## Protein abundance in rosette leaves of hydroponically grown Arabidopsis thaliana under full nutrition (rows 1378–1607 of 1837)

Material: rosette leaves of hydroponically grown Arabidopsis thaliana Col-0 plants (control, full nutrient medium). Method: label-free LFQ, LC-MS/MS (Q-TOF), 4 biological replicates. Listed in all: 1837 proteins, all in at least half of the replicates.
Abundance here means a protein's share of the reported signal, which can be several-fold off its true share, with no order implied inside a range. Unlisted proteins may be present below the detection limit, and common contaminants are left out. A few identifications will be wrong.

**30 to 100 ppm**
gene	protein_name
AAE7	Acetate/butyrate--CoA ligase AAE7, peroxisomal
ABCI7	Protein ABCI7, chloroplastic
accD	Acetyl-coenzyme A carboxylase carboxyl transferase subunit beta, chloroplastic
ALDH7B4	Aldehyde dehydrogenase family 7 member B4
ARL8B/ARL8A/ARL8D	ADP-ribosylation factor-like protein 8b
At1g10590	Nucleic acid-binding, OB-fold-like protein
At1g19130	RmlC-like jelly roll fold protein
At1g43560	Thioredoxin Y2, chloroplastic
At1g54220	Dihydrolipoyllysine-residue acetyltransferase component 3 of pyruvate dehydrogenase complex, mitochondrial
At2g04520	Eukaryotic translation initiation factor 4C
At2g25830	Probable transcriptional regulatory protein At2g25830
At3g08943	ARM repeat superfamily protein
At3g11930	AT3G11930 protein
At3g12260	NADH dehydrogenase [ubiquinone] 1 alpha subcomplex subunit 6
At3g26720	Alpha-mannosidase At3g26720
At4g12290	Amine oxidase
At4g29670	Thioredoxin-like 2-2, chloroplastic
At4g34730	Probable ribosome-binding factor A, chloroplastic
At5g14590	Isocitrate dehydrogenase [NADP], chloroplastic/mitochondrial
At5g35170	Adenylate kinase 5, chloroplastic
At5g42850	Thioredoxin-like protein Clot
ATTI6	Defensin-like protein 197
BPA1	Binding partner of ACD11 1
CCP1	AT2G34560 protein
CHC2	Clathrin heavy chain 2
CLC2	Clathrin light chain 2
CLMP1	Protein CLMP1
DAPF	Diaminopimelate epimerase, chloroplastic
DHQS	3-dehydroquinate synthase, chloroplastic
DL4250W	At4g16450
EMB2761	Threonine--tRNA ligase, chloroplastic/mitochondrial 2
ENODL15	Early nodulin-like protein 15
FKBP15-2	Peptidyl-prolyl cis-trans isomerase FKBP15-2
FSD2	Superoxide dismutase [Fe] 2, chloroplastic
G6PD1	Glucose-6-phosphate 1-dehydrogenase 1, chloroplastic
GDPDL4	Glycerophosphodiester phosphodiesterase GDPDL4
GFL/CLO	109 kDa U5 small nuclear ribonucleoprotein component GFL
GGR	Heterodimeric geranylgeranyl pyrophosphate synthase small subunit, chloroplastic
GLL23	Inactive GDSL esterase/lipase-like protein 23
GRXS17	Monothiol glutaredoxin-S17
GSTU13	Glutathione S-transferase U13
GSTU27	Glutathione S-transferase U27
HEMA1/HEMA2	Glutamyl-tRNA reductase 1, chloroplastic
LQY1	Protein disulfide-isomerase LQY1, chloroplastic
LTPG1	Non-specific lipid transfer protein GPI-anchored 1
MJB24.14	glucose-6-phosphate 1-epimerase
MPK4/MPK11	Mitogen-activated protein kinase 4
MRH10.13	HAD superfamily, subfamily IIIB acid phosphatase
MSBP2	Membrane steroid-binding protein 2
MSRA3/MRSA2	Peptide methionine sulfoxide reductase A3
ndhS	NAD(P)H-quinone oxidoreductase subunit S, chloroplastic
NFYC9/NFYC3/NFYC1/…	Nuclear transcription factor Y subunit C-9
NIA2	Nitrate reductase [NADH] 2
OEP24B	Outer envelope pore protein 24B, chloroplastic
OEP37	Outer envelope pore protein 37, chloroplastic
OXP1	5-oxoprolinase 1
PAPP5	Serine/threonine-protein phosphatase 5
PBC1/PBC2	Proteasome subunit beta type-3-A
PBP1	PYK10-binding protein 1
PDF1B	Peptide deformylase 1B, chloroplastic/mitochondrial
PDIL2-3	Protein disulfide-isomerase 2-3
PDS	15-cis-phytoene desaturase, chloroplastic/chromoplastic
PIP2-7	Aquaporin PIP2-7
PNP1	Polyribonucleotide nucleotidyltransferase 1, chloroplastic
PTAC5	Protein disulfide isomerase pTAC5, chloroplastic
PUMP1	Mitochondrial uncoupling protein 1
RPL13AA	Large ribosomal subunit protein uL13z
RPL28C	Large ribosomal subunit protein eL28y
RPN13	26S proteasome regulatory subunit RPN13
S-ACP-DES5/S-ACP-DES1	Stearoyl-[acyl-carrier-protein] 9-desaturase 5, chloroplastic
SCP2	Sterol carrier protein 2
SEC13A	Protein transport protein SEC13 homolog A
SQD1	UDP-sulfoquinovose synthase, chloroplastic
SYP121	Syntaxin-121
TAT	Tyrosine aminotransferase
TOC33	Translocase of chloroplast 33, chloroplastic
UGT78D2	Flavonol 3-O-glucosyltransferase
UMK3/UMK2	UMP-CMP kinase 3
VAMP722	Vesicle-associated membrane protein 722
VLN2	Villin-2
VPS32.2/VPS32.1	Vacuolar protein sorting-associated protein 32 homolog 2

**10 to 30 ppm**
symbol	protein
2-OXOGLUTARATE	2-oxoglutarate (2OG) and Fe(II)-dependent oxygenase superfamily protein
AARE	Acylamino-acid-releasing enzyme
ABCF3	ABC transporter F family member 3
ABCI8	Iron-sulfur cluster assembly SufBD family protein ABCI8, chloroplastic
ACP1	Acyl carrier protein 1, chloroplastic
ADF1/ADF4	Actin-depolymerizing factor 1
AHASS1	Acetolactate synthase small subunit 1, chloroplastic
AK2/AK3	Aspartokinase 2, chloroplastic
ASP3	Aspartate aminotransferase 3, chloroplastic
At1g07700	Thioredoxin-like 4, chloroplastic
At1g16350	Inosine-5'-monophosphate dehydrogenase 2
At1g18070	T10F20.8 protein
At1g26850	Probable methyltransferase PMT2
At1g63660	GMP synthase [glutamine-hydrolyzing]
At1g64710	Alcohol dehydrogenase-like 4
At2g05830	Methylthioribose-1-phosphate isomerase
At2g20690	Riboflavin synthase
At2g40600	Appr-1-p processing enzyme family protein
At3g03100	Probable NADH dehydrogenase [ubiquinone] 1 alpha subcomplex subunit 12
At3g04830	ER membrane protein complex subunit 2
At3g06610	DNA-binding enhancer protein-like protein
At3g13560	Glucan endo-1,3-beta-glucosidase 4
At3g17940	Aldose 1-epimerase
At3g20820	Leucine-rich repeat (LRR) family protein
At3g27570	Sucrase/ferredoxin-like family protein
At3g32130	Non-LTR retroelement reverse transcriptase
At4g03150	AT4g03150/F4C21_7
At4g08280	Glutaredoxin-like protein
At4g10320	Isoleucine--tRNA ligase, cytoplasmic
At4g13780	Methionine--tRNA ligase, cytoplasmic
At4g29120	Probable 3-hydroxyisobutyrate dehydrogenase-like 1, mitochondrial
At4g30220	Probable small nuclear ribonucleoprotein F
At4g37550	AT4G37550 protein
At4g39150	AT4g39150/T22F8_50
At5g02940	Putative ion channel POLLUX-like 1
At5g18800/At3g06310	NADH dehydrogenase [ubiquinone] 1 alpha subcomplex subunit 8-B
At5g19440	At5g19440
At5g25754	Eukaryotic translation initiation factor 3 subunit L
At5g36230	ARM repeat superfamily protein
At5g37475	Eukaryotic translation initiation factor 3 subunit J
At5g39570	Uncharacterized protein At5g39570
At5g65840	Thioredoxin superfamily protein
At5g66420	AT5G66420 protein
ATAB2	Protein TAB2 homolog, chloroplastic
BG3	Probable glucan endo-1,3-beta-glucosidase BG3
BGLU26	Beta-glucosidase 26, peroxisomal
CB5-A	Cytochrome b5 isoform A
CDI	Protein CDI
CHR12	Probable ATP-dependent DNA helicase CHR12
CLPC2	Chaperone protein ClpC2, chloroplastic
CLPP2	ATP-dependent Clp protease proteolytic subunit 2, mitochondrial
CML14	Probable calcium-binding protein CML14
CML27	Probable calcium-binding protein CML27
COX2	Cytochrome c oxidase subunit 2
CSP3	Cold shock domain-containing protein 3
CSY3	Citrate synthase 3, peroxisomal
CTF2B	FAD/NAD(P)-binding oxidoreductase family protein
CYOP	Probable cytosolic oligopeptidase A
CYP97C1	Carotene epsilon-monooxygenase, chloroplastic
CYTB5-C	Cytochrome B5 isoform C
DCAF1	DDB1- and CUL4-associated factor homolog 1
DJ1F	DJ-1 protein homolog F
DRP1E	Phragmoplastin DRP1E
DSK2B/DSK2A	Ubiquitin domain-containing protein DSK2b
DVR	Divinyl chlorophyllide a 8-vinyl-reductase, chloroplastic
EDS1	Protein EDS1
EMB2247	Valine--tRNA ligase, chloroplastic/mitochondrial 2
ERDJ3B	DnaJ protein ERDJ3B
F15H11.2	At1g70770
F17A17.1	Putative ribulose-1,5-bisphosphate carboxylase/oxygenase small subunit N-methyltransferase I
F17A17.6	thiohydroximate-O-sulfate sulfate/sulfur-lyase (nitrile-forming)
F18L15.150	
F24M12.40	soluble epoxide hydrolase
F4F15.340	AT3g52230/F4F15_340
FAMT	Farnesoic acid carboxyl-O-methyltransferase
FC2	Ferrochelatase-2, chloroplastic
FIB1/FIB2	rRNA 2'-O-methyltransferase fibrillarin 1
FKFBP	6-phosphofructo-2-kinase/fructose-2,6-bisphosphatase
FLAP1	FLUCTUATING-LIGHT-ACCLIMATION protein 1, chloroplastic
FOLD4	Bifunctional protein FolD 4, chloroplastic
GRF11	14-3-3-like protein GF14 omicron
GSDA	Cytidine/deoxycytidylate deaminase family protein
HISN2	Histidine biosynthesis bifunctional protein hisIE, chloroplastic
HLB1	Protein HLB1
IDH2	Isocitrate dehydrogenase [NAD] regulatory subunit 2, mitochondrial
ILL4	IAA-amino acid hydrolase ILR1-like 4
IPP1	Isopentenyl-diphosphate Delta-isomerase I, chloroplastic
ISPH	4-hydroxy-3-methylbut-2-enyl diphosphate reductase, chloroplastic
LETM1	Mitochondrial proton/calcium exchanger protein
LSM5	Sm-like protein LSM5
LSM7	Sm-like protein LSM7
LTA3	Dihydrolipoyllysine-residue acetyltransferase component 1 of pyruvate dehydrogenase complex, mitochondrial
MBF1A/MBF1B	Multiprotein-bridging factor 1a
MMT1	Methionine S-methyltransferase
MQJ2.6	Cinnamoyl-CoA reductase-like protein
MUR1	GDP-mannose 4,6 dehydratase 2
NAP1;1	Nucleosome assembly protein 1;1
NAP1;3	Nucleosome assembly protein 1;3
NHL3	NDR1/HIN1-like protein 3
NUDT7	Nudix hydrolase 7
OTU2	OVARIAN TUMOR DOMAIN-containing deubiquitinating enzyme 2
OVA4	Tryptophan--tRNA ligase, chloroplastic/mitochondrial
OVA6	Proline--tRNA ligase, chloroplastic/mitochondrial
P5CSB	Delta-1-pyrroline-5-carboxylate synthase B
PAE2	Proteasome subunit alpha type-5-B
PAL3/PAL4/PAL2/…	Phenylalanine ammonia-lyase 3
PAT	Bifunctional aspartate aminotransferase and glutamate/aspartate-prephenate aminotransferase
PATL3	Patellin-3
PFD5	Prefoldin subunit 5
PFP-BETA2	Pyrophosphate--fructose 6-phosphate 1-phosphotransferase subunit beta 2
PHB6	Prohibitin-6, mitochondrial
PP2A3/PP2A4	Serine/threonine-protein phosphatase PP2A-3 catalytic subunit
PP2AA3	Serine/threonine-protein phosphatase 2A 65 kDa regulatory subunit A gamma isoform
PPD2	PsbP domain-containing protein 2, chloroplastic
PPI1	Proton pump-interactor 1
PROC1	Pyrroline-5-carboxylate reductase
PSAT2	Phosphoserine aminotransferase 2, chloroplastic
PSRP6	Large ribosomal subunit protein cL38
PUR2	Phosphoribosylamine--glycine ligase, chloroplastic
PXG3	Probable peroxygenase 3
RABB1B	Ras-related protein RABB1b
RBGD2	Putative RNA-binding protein
RNP1	Heterogeneous nuclear ribonucleoprotein 1
ROQH	NAD(P)-binding Rossmann-fold superfamily protein
RPL10AB	Large ribosomal subunit protein uL1y
RPL36C	Large ribosomal subunit protein eL36x
SG1	protein SLOW GREEN 1, chloroplastic
SKD1	Protein SUPPRESSOR OF K(+) TRANSPORT GROWTH DEFECT 1
SKL2	Probable inactive shikimate kinase like 2, chloroplastic
SKP1B	SKP1-like protein 1B
SLP1	SPFH/Band 7/PHB domain-containing membrane-associated protein family
SOT17	Cytosolic sulfotransferase 17
SPI-1	At1g71950
SUMO1	Small ubiquitin-related modifier 1
SYT1	Synaptotagmin-1
TFCA	Tubulin-folding cofactor A
TIC22	Protein TIC 22, chloroplastic
TIF3K1	Eukaryotic translation initiation factor 3 subunit K
TMN9/TMN8	Transmembrane 9 superfamily member 9
TPR4	Tetratricopeptide repeat (TPR)-like superfamily protein
TRN1	Transportin-1
TSN1	Ribonuclease TUDOR 1
UBP12	Ubiquitin C-terminal hydrolase 12
UCH2	Ubiquitin carboxyl-terminal hydrolase 2
UCRQ-1/UCRQ-2	Cytochrome b-c1 complex subunit 8-1, mitochondrial
UGD4	UDP-glucose 6-dehydrogenase 4
UGE1	Bifunctional UDP-glucose 4-epimerase and UDP-xylose 4-epimerase 1
VHA-B2	V-type proton ATPase subunit B2
VSR3/VSR4	Vacuolar-sorting receptor 3